Title: Danio rerio Macrophage migration inhibitory factor (mif) [Q0ZBR7]

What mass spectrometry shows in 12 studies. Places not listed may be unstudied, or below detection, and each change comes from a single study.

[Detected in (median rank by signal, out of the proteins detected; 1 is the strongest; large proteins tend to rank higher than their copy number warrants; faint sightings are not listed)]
  PAC2 cells — rank 400 of 6400 (1 study)
  eye — rank 270 of 2700 (1 study)
  testis — rank 250 of 1100 (1 study)
  sperm — rank 780 of 4700 (1 study)
  larval trunk — rank 860 of 5700 (1 study)
  larva — rank 1200 of 6000 (1 study)
  ventricle — rank 1100 of 5000 (1 study)
  embryo — rank 1100 of 3800 (3 studies, 710 to 1500)
  atrium — rank 1300 of 5300 (1 study)
  liver — rank 3000 of 5200 (1 study)

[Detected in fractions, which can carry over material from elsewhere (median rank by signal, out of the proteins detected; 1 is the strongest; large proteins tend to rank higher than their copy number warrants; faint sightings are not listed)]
  lens, nucleus — rank 170 of 1500 (1 study)
  lens, cortex — rank 200 of 1600 (1 study)

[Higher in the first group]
  zebrafish PAC2 embryonic cell line cultured cells; day 28 (late stationary phase) vs day 4 (early exponential phase): 2.1-fold (n=3)

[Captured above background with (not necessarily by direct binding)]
  BONCAT (DBCO-agarose click) pull-downs from whole zebrafish larvae; AHA-labeled (4 mM, 48 h) vs unlabeled control: 53-fold (n=3)